## Myristoylated alanine-rich C-kinase substrate (marcks.L) in Xenopus laevis

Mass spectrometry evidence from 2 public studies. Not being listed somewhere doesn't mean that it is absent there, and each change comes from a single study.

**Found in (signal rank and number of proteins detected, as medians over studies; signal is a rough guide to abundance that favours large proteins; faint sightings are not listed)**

* oocytes: rank 820 of 5100 (1 study)

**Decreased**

* Xenopus laevis A6-MCI kidney epithelial cells (inducible Multicilin); dexamethasone (72 h) vs not induced: 1.6-fold (n=3)

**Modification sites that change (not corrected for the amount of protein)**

* S151 phosphorylation (A0A1L8G8S4): progesterone-matured Xenopus laevis oocytes injected with HA-TRIM21 mRNA; Gwl depletion vs control antibody, 4 h after germinal vesicle breakdown: quantified only in control GVBD+4h (n=5)